lon – Lon protease, Bordetella pertussis [Q7VRY1]

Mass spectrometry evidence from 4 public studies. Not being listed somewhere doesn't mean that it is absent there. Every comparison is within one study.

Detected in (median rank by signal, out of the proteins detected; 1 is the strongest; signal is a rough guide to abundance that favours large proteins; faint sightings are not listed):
• cultured cells — rank 170 of 1500 (4 studies, 110 to 250)

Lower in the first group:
• hfq deletion vs wild type, both in iron-replete medium — Bordetella pertussis Tohama I cultured in Steiner-Scholte medium — 2.1-fold (n=4)
• hfq deletion vs wild type, both in iron-depleted medium — Bordetella pertussis Tohama I cultured in Steiner-Scholte medium — 2.4-fold (n=4)
• JN1 rplN 5'-UTR mutant vs wild type — Bordetella pertussis Tohama I bacterial cells grown in Stainer-Scholte medium — 1.7-fold (n=3)